## UBE4A, ubiquitination factor E4A, Equus caballus

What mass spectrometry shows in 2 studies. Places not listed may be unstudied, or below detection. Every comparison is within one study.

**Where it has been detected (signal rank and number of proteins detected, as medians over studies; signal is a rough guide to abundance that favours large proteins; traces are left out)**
* right atrium — #2700 of 4800 (1 study)
* left atrium — #2600 of 4500 (1 study)
* left ventricle — #2600 of 4500 (1 study)
* deep digital flexor tendon — #2400 of 3900 (1 study)
* right ventricle — #2700 of 4600 (1 study)
* superficial digital flexor tendon — #3000 of 4600 (1 study)